# PV42B (SNF1-related protein kinase regulatory subunit gamma-like PV42b), Arabidopsis thaliana

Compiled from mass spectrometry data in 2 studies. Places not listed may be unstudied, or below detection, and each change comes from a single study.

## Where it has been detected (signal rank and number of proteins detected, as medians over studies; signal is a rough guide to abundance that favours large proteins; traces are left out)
- seed  #2300 of 7800 (1 study)

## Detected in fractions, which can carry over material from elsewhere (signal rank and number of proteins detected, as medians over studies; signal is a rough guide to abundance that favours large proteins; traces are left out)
- seed, polysomes  #260 of 6400 (1 study)
- seed, monosomes  #560 of 6300 (1 study)

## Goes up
- imbibed (48 h) vs after-ripened seeds, monosomal fraction [seeds of Arabidopsis thaliana accession Cvi-0]: 2x (n=3)